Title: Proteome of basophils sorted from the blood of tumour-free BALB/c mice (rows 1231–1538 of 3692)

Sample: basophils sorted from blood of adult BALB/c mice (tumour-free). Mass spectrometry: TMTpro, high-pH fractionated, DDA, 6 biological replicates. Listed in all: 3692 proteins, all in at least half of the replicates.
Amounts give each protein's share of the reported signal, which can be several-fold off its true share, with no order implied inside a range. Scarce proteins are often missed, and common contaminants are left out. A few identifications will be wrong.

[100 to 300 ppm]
  Long-chain-fatty-acid--CoA ligase (Acsl1) [D3Z041]
  Beta-adducin (Add2) [Q9QYB8]
  THO complex subunit 4 (Alyref) [O08583]
  Ankyrin repeat domain-containing protein 13A (Ankrd13a) [Q80UP5]
  AP-3 complex subunit beta-1 (Ap3b1) [Q9Z1T1]
  Arf-GAP with Rho-GAP domain, ANK repeat and PH domain-containing protein 3 (Arap3) [Q8R5G7]
  Branched-chain-amino-acid aminotransferase, mitochondrial (Bcat2) [O35855]
  Protein BRICK1 (Brk1) [Q91VR8]
  Calpain small subunit 1 (Capns1) [O88456]
  Cell surface glycoprotein CD200 receptor 3 (Cd200r3) [Q5UKY4]
  CGG triplet repeat-binding protein 1 (Cggbp1) [Q8BHG9]
  CAP-GLY domain containing linker protein 1 (Clip1) [F8WIA1]
  CCHC-type zinc finger nucleic acid binding protein (Cnbp) [P53996]
  Cleavage and polyadenylation specificity factor subunit 6 (Cpsf6) [H3BJW3]
  Protein disulfide isomerase Creld2 (Creld2) [Q9CYA0]
  Cholesterol side-chain cleavage enzyme, mitochondrial (Cyp11a1) [Q9QZ82]
  ATP-dependent RNA helicase DDX39A (Ddx39a) [Q8VDW0]
  Dipeptidyl peptidase 4 (Dpp4) [P28843]
  Thymidylate kinase (Dtymk) [P97930]
  Extracellular matrix protein 1 (Ecm1) [Q61508]
  Engulfment and cell motility protein 2 (Elmo2) [Q8BHL5]
  ER membrane protein complex subunit 1 (Emc1) [Q8C7X2]
  Persulfide dioxygenase ETHE1, mitochondrial (Ethe1) [Q9DCM0]
  High affinity immunoglobulin epsilon receptor subunit alpha (Fcer1a) [P20489]
  NADPH:adrenodoxin oxidoreductase, mitochondrial (Fdxr) [Q61578]
  Very-long-chain 3-oxoacyl-CoA reductase (Hsd17b12) [O70503]
  Isoleucine--tRNA ligase, mitochondrial (Iars2) [Q8BIJ6]
  Isocitrate dehydrogenase (Idh3b) [Q91VA7]
  Interleukin enhancer-binding factor 2 (Ilf2) [Q9CXY6]
  Karyopherin subunit alpha 4 (Kpna4) [A0A0B4J1E7]
  Lipopolysaccharide-responsive and beige-like anchor protein (Lrba) [E9Q3Y4]
  U6 snRNA-associated Sm-like protein LSm6 (Lsm6) [P62313]
  Calcium uniporter protein, mitochondrial (Mcu) [Q3UMR5]
  Methionine aminopeptidase 2 (Metap2) [Q3UI33]
  [F-actin]-monooxygenase MICAL1 (Mical1) [Q8VDP3]
  Myeloid-derived growth factor (Mydgf) [Q9CPT4]
  Alpha-soluble NSF attachment protein (Napa) [Q9DB05]
  Nuclear pore complex protein Nup133 (Nup133) [Q8R0G9]
  Nuclear pore complex protein Nup153 (Nup153) [E9Q3G8]
  Oxysterol-binding protein 1 (Osbp) [Q3B7Z2]
  Programmed cell death protein 4 (Pdcd4) [Q61823]
  Platelet endothelial cell adhesion molecule (Pecam1) [B1ARB3]
  Presequence protease, mitochondrial (Pitrm1) [Q8K411]
  Phospholipase A-2-activating protein (Plaa) [P27612]
  Ras-related protein Rab-21 (Rab21) [P35282]
  UV excision repair protein RAD23 homolog A (Rad23a) [P54726]
  Ras-related protein Rap-1b (Rap1b) [Q99JI6]
  Ribonucleoprotein PTB-binding 1 (Raver1) [Q9CW46]
  RNA-binding protein 8A (Rbm8a) [Q9CWZ3]
  Receptor expression-enhancing protein (Reep5) [G3X8R0]
  Protein RER1 (Rer1) [Q9CQU3]
  Large ribosomal subunit protein uL24 (Rpl26) [P61255]
  Small ribosomal subunit protein eS21 (Rps21) [Q9CQR2]
  Small ribosomal subunit protein eS28 (Rps28) [P62858]
  RNA transcription, translation and transport factor protein (RTRAF) [Q9CQE8]
  Protein S100-A10 (S100a10) [P08207]
  Protein S100-A9 (S100a9) [P31725]
  small monomeric GTPase (Sar1a) [Q99JZ4]
  Spliceosome associated factor 3, U4/U6 recycling protein (Sart3) [Q9JLI8]
  Scinderin (Scin) [Q60604]
  Sphingosine-1-phosphate lyase 1 (Sgpl1) [Q8R0X7]
  Cell cycle control protein 50A (Tmem30a) [Q8VEK0]
  Thioredoxin-related transmembrane protein 4 (Tmx4) [Q8C0L0]
  U2 snRNP-associated SURP motif-containing protein (U2surp) [Q6NV83]
  (E3-independent) E2 ubiquitin-conjugating enzyme UBE2O (Ube2o) [Q6ZPJ3]
  YTH domain-containing family protein 3 (Ythdf3) [Q8BYK6]

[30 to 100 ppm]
  Alanine--tRNA ligase, cytoplasmic (Aars1) [Q8BGQ7]
  ATP-binding cassette sub-family E member 1 (Abce1) [P61222]
  ATP-binding cassette sub-family F member 1 (Abcf1) [Q6P542]
  Arf-GAP with coiled-coil, ANK repeat and PH domain-containing protein 1 (Acap1) [Q8K2H4]
  Acyl-coenzyme A thioesterase 13 (Acot13) [Q9CQR4]
  Adenosine deaminase (Ada) [P03958]
  Proteasomal ubiquitin receptor ADRM1 (Adrm1b) [A0A0A6YVU8]
  Adenylosuccinate synthetase isozyme 2 (Adss2) [P46664]
  Mitochondrial inner membrane m-AAA protease component AFG3L2 (Afg3l2) [Q8JZQ2]
  Arf-GAP domain and FG repeat-containing protein 1 (Agfg1) [A0A087WR52]
  RAC-alpha serine/threonine-protein kinase (Akt1) [P31750]
  Rabankyrin-5 (Ankfy1) [Q810B6]
  Acidic leucine-rich nuclear phosphoprotein 32 family member B (Anp32b) [Q9EST5]
  AP-1 complex subunit beta-1 (Ap1b1) [O35643]
  AP-2 complex subunit alpha-1 (Ap2a1) [P17426]
  AP-3 complex subunit delta-1 (Ap3d1) [O54774]
  ADP-ribosylation factor 4 (Arf4) [P61750]
  Rho GTPase-activating protein 17 (Arhgap17) [Q3UIA2]
  ADP-ribosylation factor-like protein 8B (Arl8b) [Q9CQW2]
  Cyclic AMP-dependent transcription factor ATF-1 (Atf1) [P81269]
  Ubiquitin-like modifier-activating enzyme ATG7 (Atg7) [A0A0A0MQN4]
  Sodium/potassium-transporting ATPase subunit alpha (Atp1a3) [Q8VCE0]
  ATP synthase F(1) complex subunit delta, mitochondrial (Atp5f1d) [Q9D3D9]
  Transcriptional regulator ATRX (Atrx) [Q61687]
  Ataxin 2-like (Atxn2l) [A0A0U1RPL0]
  BRO1 domain-containing protein BROX (Brox) [Q8K2Q7]
  Complement component 1 Q subcomponent-binding protein, mitochondrial (C1qbp) [Q8R5L1]
  Caprin-1 (Caprin1) [Q60865]
  Coiled-coil and C2 domain-containing protein 1B (Cc2d1b) [Q8BRN9]
  C-C motif chemokine 6 (Ccl6) [P27784]
  Cadherin-1 (Cdh1) [A0A0R4IZW5]
  Cyclin-dependent kinase inhibitor 1B (Cdkn1b) [P46414]
  Protein CDV3 (Cdv3) [Q4VAA2]
  Choline dehydrogenase, mitochondrial (Chdh) [Q8BJ64]
  Chitinase-like protein 3 (Chil3) [O35744]
  Charged multivesicular body protein 1B1 (Chmp1b1) [Q99LU0]
  Cytoskeleton-associated protein 5 (Ckap5) [A2AGT5]
  N-acylneuraminate cytidylyltransferase (Cmas) [A0A0R4J0B4]
  2',3'-cyclic-nucleotide 3'-phosphodiesterase (Cnp) [P16330]
  Coatomer subunit gamma-1 (Copg1) [Q9QZE5]
  Coatomer subunit gamma-2 (Copg2) [Q9QXK3]
  COP9 signalosome complex subunit 4 (Cops4) [O88544]
  Cytochrome c oxidase subunit 6C (Cox6c) [Q9CPQ1]
  Cytochrome c oxidase subunit 7A2, mitochondrial (Cox7a2) [P48771]
  Carnitine O-palmitoyltransferase 2, mitochondrial (Cpt2) [P52825]
  Complement component receptor 1-like protein (Cr1l) [Q64735]
  Cold shock domain-containing protein E1 (Csde1) [Q91W50]
  Transcriptional repressor CTCF (Ctcf) [Q61164]
  Carboxypeptidase (Ctsa) [G3X8T3]
  Dipeptidyl peptidase 1 (Ctsc) [P97821]
  Src substrate cortactin (Cttn) [Q60598]
  Cullin-4A (Cul4a) [Q3TCH7]
  Spliceosome-associated protein CWC15 homolog (Cwc15) [Q9JHS9]
  NADH-cytochrome b5 reductase (Cyb5r3) [F2Z456]
  Cytochrome b-245 chaperone 1 (Cybc1) [Q3TYS2]
  Dolichyl-diphosphooligosaccharide--protein glycosyltransferase subunit DAD1 (Dad1) [P61804]
  DDB1- and CUL4-associated factor 1 (Dcaf1) [Q80TR8]
  Dynactin subunit 3 (Dctn3) [Q9Z0Y1]
  Density-regulated protein (Denr) [Q9CQJ6]
  DnaJ homolog subfamily B member 6 (Dnajb6) [O54946]
  Docking protein 2 (Dok2) [O70469]
  Protein dpy-30 homolog (Dpy30) [Q99LT0]
  Deoxyuridine 5'-triphosphate nucleotidohydrolase (Dut) [Q9CQ43]
  Endothelial differentiation-related factor 1 (Edf1) [Q9JMG1]
  Early endosome antigen 1 (Eea1) [Q8BL66]
  Eukaryotic elongation factor 2 kinase (Eef2k) [O08796]
  Eukaryotic translation initiation factor 4E (Eif4e) [P63073]
  Epidermal growth factor receptor substrate 15 (Eps15) [P42567]
  Epidermal growth factor receptor substrate 15-like 1 (Eps15l1) [A0AAQ4VMU6]
  Protein EVI2B (Evi2b) [Q8VD58]
  Fc receptor, IgG, low affinity IIb (Fcgr2b) [A0A0B4J1E6]
  Peptidyl-prolyl cis-trans isomerase FKBP8 (Fkbp8) [O35465]
  Galactokinase (Galk1) [Q9R0N0]
  Trifunctional purine biosynthetic protein adenosine-3 (Gart) [Q64737]
  Guanylate-binding protein 1 (Gbp1) [Q01514]
  Glutaredoxin-3 (Glrx3) [Q9CQM9]
  Glutaminase kidney isoform, mitochondrial (Gls) [D3Z7P3]
  Predicted gene 7324 (Gm7324) [A0A2I3BRL8]
  GMP synthase [glutamine-hydrolyzing] (Gmps) [Q3THK7]
  Guanine nucleotide-binding protein subunit alpha-13 (Gna13) [P27601]
  Guanine nucleotide-binding protein G(I)/G(S)/G(O) subunit gamma-2 (Gng2) [P63213]
  N-acetylglucosamine-6-sulfatase (Gns) [Q8BFR4]
  Golgi reassembly-stacking protein 2 (Gorasp2) [Q99JX3]
  Platelet glycoprotein Ib alpha chain (Gp1ba) [O35930]
  Glycerol-3-phosphate dehydrogenase 1-like protein (Gpd1l) [Q3ULJ0]
  COP9 signalosome complex subunit 1 (Gps1) [G3UXW9]
  GrpE protein homolog 1, mitochondrial (Grpel1) [Q99LP6]
  General transcription factor IIF subunit 2 (Gtf2f2) [Q8R0A0]
  General transcription factor II-I (Gtf2i) [Q9ESZ8]
  Glycogenin-1 (Gyg1) [K3W4S6]
  H-2 class I histocompatibility antigen, K-D alpha chain (H2-K1) [P01902]
  Histone deacetylase 2 (Hdac2) [A0A0R4J008]
  Hepatocyte growth factor (Hgf) [Q08048]
  Huntingtin-interacting protein 1 (Hip1) [Q8VD75]
  Porphobilinogen deaminase (Hmbs) [P22907]
  Hydroxymethylglutaryl-CoA lyase, mitochondrial (Hmgcl) [P38060]
  Heme oxygenase 2 (Hmox2) [O70252]
  Heterogeneous nuclear ribonucleoprotein L-like (Hnrnpll) [Q921F4]
  Protein Hook homolog 3 (Hook3) [Q8BUK6]
  Hippocalcin-like protein 1 (Hpcal1) [P62748]
  Isocitrate dehydrogenase [NAD] subunit gamma 1, mitochondrial (Idh3g) [P70404]
  Immunoglobulin heavy constant gamma 1 (G1m marker) (Ighg1) [A0A0A6YWR2]
  Immunoglobulin kappa chain variable 1-88 (Igkv1-88) [A0A140T8N1]
  Protein Red (Ik) [Q9Z1M8]
  NF-kappa-B essential modulator (Ikbkg) [Q7TSS3]
  Interleukin-18 receptor 1 (Il18r1) [Q61098]
  Isovaleryl-CoA dehydrogenase, mitochondrial (Ivd) [Q9JHI5]
  GTPase KRas (Kras) [P32883]
  Cytosol aminopeptidase (Lap3) [Q9CPY7]
  Lymphocyte cytosolic protein 2 (Lcp2) [Q60787]
  Lipid droplet-associated hydrolase (Ldah) [A0AAR0Q0P9]
  Lon protease homolog, mitochondrial (Lonp1) [Q8CGK3]
  Alpha-2-macroglobulin receptor-associated protein (Lrpap1) [P55302]
  Protein G7b (Lsm2) [O35901]
  U6 snRNA-associated Sm-like protein LSm4 (Lsm4) [Q9CY46]
  U6 snRNA-associated Sm-like protein LSm7 (Lsm7) [Q9CQQ8]
  Luc7-like protein 3 (Luc7l3) [Q5SUF2]
  Acyl-protein thioesterase 2 (Lypla2) [Q9WTL7]
  Transcription factor MafG (Mafg) [O54790]
  Dolichyl-diphosphooligosaccharide--protein glycosyltransferase subunit MAGT1 (Magt1) [A2ADH1]
  Serine/threonine-protein kinase MARK2 (Mark2) [E9QMP6]
  Methyl-CpG-binding domain protein 2 (Mbd2) [Q9Z2E1]
  Membrane-bound acylglycerophosphatidylinositol O-acyltransferase MBOAT7 (Mboat7) [Q8CHK3]
  Mitochondrial carrier homolog 2 (Mtch2) [Q791V5]
  Myosin-14 (Myh14) [Q6URW6]
  Unconventional myosin-IXb (Myo9b) [Q9QY06]
  Myoferlin (Myof) [A0A286YDF5]
  Nicotinate phosphoribosyltransferase (Naprt) [Q8CC86]
  Nuclear receptor coactivator 5 (Ncoa5) [Q91W39]
  Nicastrin (Ncstn) [P57716]
  NADH dehydrogenase [ubiquinone] iron-sulfur protein 2, mitochondrial (Ndufs2) [Q91WD5]
  NADH dehydrogenase [ubiquinone] iron-sulfur protein 6, mitochondrial (Ndufs6) [P52503]
  NADH dehydrogenase [ubiquinone] iron-sulfur protein 8, mitochondrial (Ndufs8) [Q8K3J1]
  Neutrophilic granule protein (Ngp) [O08692]
  Glycylpeptide N-tetradecanoyltransferase 1 (Nmt1) [O70310]
  5'(3')-deoxyribonucleotidase, cytosolic type (Nt5c) [Q9JM14]
  Nuclear pore complex protein Nup214 (Nup214) [Q80U93]
  UDP-N-acetylglucosamine--peptide N-acetylglucosaminyltransferase 110 kDa subunit (Ogt) [Q8CGY8]
  Dynamin-like GTPase OPA1, mitochondrial (Opa1) [P58281]
  Ubiquitin thioesterase OTUB1 (Otub1) [Q7TQI3]
  Beta-parvin (Parvb) [Q9ES46]
  Pyridoxal kinase (Pdxk) [Q8K183]
  Phosphatidylethanolamine-binding protein 1 (Pebp1) [P70296]
  Phosphoribosylformylglycinamidine synthase (Pfas) [Q5SUR0]
  Prefoldin subunit 2 (Pfdn2) [O70591]
  ATP-dependent 6-phosphofructokinase, liver type (Pfkl) [P12382]
  Membrane-associated progesterone receptor component 1 (Pgrmc1) [O55022]
  Phosphatidylinositol-binding clathrin assembly protein (Picalm) [Q7M6Y3]
  5'-3' exonuclease PLD3 (Pld3) [O35405]
  Pleckstrin homology domain-containing family O member 2 (Plekho2) [Q8K124]
  Protein PML (Pml) [Q60953]
  DNA polymerase delta catalytic subunit (Pold1) [P52431]
  Polymerase delta-interacting protein 3 (Poldip3) [Q8BG81]
  DNA-directed RNA polymerase II subunit RPB2 (Polr2b) [Q8CFI7]
  Inorganic pyrophosphatase 2, mitochondrial (Ppa2) [Q91VM9]
  Inositol hexakisphosphate and diphosphoinositol-pentakisphosphate kinase (Ppip5k2) [E9Q9J4]
  Serine/threonine-protein phosphatase 2A 55 kDa regulatory subunit B alpha isoform (Ppp2r2a) [Q6P1F6]
  Serine/threonine-protein phosphatase 2A 56 kDa regulatory subunit alpha isoform (Ppp2r5a) [Q6PD03]
  Serine/threonine-protein phosphatase 5 (Ppp5c) [Q60676]
  Protein arginine N-methyltransferase 5 (Prmt5) [A0A0R4J049]
  U4/U6 small nuclear ribonucleoprotein Prp3 (Prpf3) [Q922U1]
  U4/U6 small nuclear ribonucleoprotein Prp31 (Prpf31) [Q8CCF0]
  Proteasome subunit beta type-10 (Psmb10) [O35955]
  Proteasome subunit beta type-3 (Psmb3) [Q9R1P1]
  26S proteasome non-ATPase regulatory subunit 5 (Psmd5) [Q8BJY1]
  26S proteasome non-ATPase regulatory subunit 9 (Psmd9) [Q9CR00]
  Protein-tyrosine kinase 2-beta (Ptk2b) [E9Q2A6]
  Tyrosine-protein phosphatase non-receptor type 11 (Ptpn11) [P35235]
  Tyrosine-protein phosphatase non-receptor type 7 (Ptpn7) [Q8BUM3]
  Ran GTPase-activating protein 1 (Rangap1) [P46061]
  Ras GTPase-activating protein 3 (Rasa3) [Q60790]
  RAS guanyl-releasing protein 2 (Rasgrp2) [Q9QUG9]
  RNA-binding protein 12 (Rbm12) [Q8R4X3]
  Pre-mRNA-splicing factor RBM22 (Rbm22) [Q8BHS3]
  Inactive rhomboid protein 2 (Rhbdf2) [Q80WQ6]
  Ras and Rab interactor 3 (Rin3) [P59729]
  E3 ubiquitin-protein ligase BRE1A (Rnf20) [Q5DTM8]
  E3 ubiquitin-protein ligase BRE1B (Rnf40) [Q3U319]
  Aminopeptidase B (Rnpep) [Q8VCT3]
  Replication protein A subunit (Rpa1) [Q5SWN2]
  Large ribosomal subunit protein eL18 (Rpl18) [P35980]
  Small ribosomal subunit protein uS11 (Rps14) [P62264]
  Small ribosomal subunit protein eS26 (Rps26) [P62855]
  Small ribosomal subunit protein eS27 (Rps27) [Q6ZWU9]
  U4/U6.U5 tri-snRNP-associated protein 1 (Sart1) [Q9Z315]
  Ribosome maturation protein SBDS (Sbds) [P70122]
  Signal peptidase complex catalytic subunit SEC11 (Sec11c) [D3Z5H3]
  Protein SEC13 homolog (Sec13) [Q9D1M0]
  Protein transport protein Sec23A (Sec23a) [Q01405]
  SEC24 homolog C, COPII coat complex component (Sec24c) [G3X972]
  Protein transport protein Sec61 subunit beta (Sec61b) [Q9CQS8]
  Methanethiol oxidase (Selenbp1) [P17563]
  Serine incorporator 3 (Serinc3) [Q9QZI9]
  Plasminogen activator inhibitor 2, macrophage (Serpinb2) [P12388]
  Splicing factor 3A subunit 2 (Sf3a2) [G3UVU2]
  Splicing factor 3A subunit 3 (Sf3a3) [Q9D554]
  14-3-3 protein sigma (Sfn) [O70456]
  Src kinase-associated phosphoprotein 2 (Skap2) [Q3UND0]
  Long-chain fatty acid transport protein 4 (Slc27a4) [Q91VE0]
  Large neutral amino acids transporter small subunit 2 (Slc7a8) [Q9QXW9]
  Stromal membrane-associated protein 1 (Smap1) [Q91VZ6]
  WD40 repeat-containing protein SMU1 (Smu1) [Q3UKJ7]
  Synaptosomal-associated protein 29 (Snap29) [Q9ERB0]
  Alpha-synuclein (Snca) [O55042]
  SNW domain-containing protein 1 (Snw1) [A0A0B4J1E2]
  Sorting nexin-2 (Snx2) [Q9CWK8]
  Sorting nexin-6 (Snx6) [Q6P8X1]
  Son DNA binding protein (Son) [H9KV00]
  Signal peptidase complex subunit 3 (Spcs3) [Q6ZWQ7]
  Cytospin-B (Specc1) [Q5SXY1]
  Serine palmitoyltransferase 1 (Sptlc1) [O35704]
  Spermidine synthase (Srm) [Q64674]
  Signal recognition particle receptor subunit beta (Srprb) [P47758]
  Serine/arginine repetitive matrix protein 1 (Srrm1) [Q52KI8]
  FACT complex subunit SSRP1 (Ssrp1) [Q08943]
  Syntaxin-7 (Stx7) [O70439]
  Sulfite oxidase, mitochondrial (Suox) [Q8R086]
  Symplekin (Sympk) [Q80X82]
  Transforming, acidic coiled-coil containing protein 1 (Tacc1) [F8VQ95]
  Tubulin-folding cofactor B (Tbcb) [Q9D1E6]
  Transcription factor A, mitochondrial (Tfam) [P40630]
  Transferrin receptor protein 1 (Tfrc) [Q62351]
  THUMP domain-containing protein 1 (Thumpd1) [Q99J36]
  TIP41-like protein (Tiprl) [Q8BH58]
  Transmembrane 9 superfamily member 3 (Tm9sf3) [Q9ET30]
  Calcium load-activated calcium channel (Tmco1) [A0A0A6YVS2]
  Transmembrane protein 71 (Tmem71) [A0A0R4J0I5]
  Methyltransferase like 7A1 (Tmt1a) [Q8C6B0]
  Thioredoxin-related transmembrane protein 1 (Tmx1) [Q8VBT0]
  Transportin-1 (Tnpo1) [Q8BFY9]
  Heat shock protein 75 kDa, mitochondrial (Trap1) [Q9CQN1]
  Trafficking protein particle complex subunit 11 (Trappc11) [B2RXC1]
  Tumor susceptibility gene 101 protein (Tsg101) [Q61187]
  Thioredoxin domain-containing protein 17 (Txndc17) [Q9CQM5]
  Ubiquitin-like modifier-activating enzyme 7 (Uba7) [Q9DBK7]
  Intermembrane lipid transfer protein VPS13C (Vps13c) [Q8BX70]
  Vacuolar protein sorting-associated protein VTA1 homolog (Vta1) [Q9CR26]
  Actin-binding protein WASF2 (Wasf2) [Q8BH43]
  WAS/WASL-interacting protein family member 1 (Wipf1) [Q8K1I7]
  Y-box-binding protein 1 (Ybx1) [P62960]
  Synaptobrevin homolog YKT6 (Ykt6) [Q9CQW1]
  BUB3-interacting and GLEBS motif-containing protein ZNF207 (Znf207) [Q9JMD0]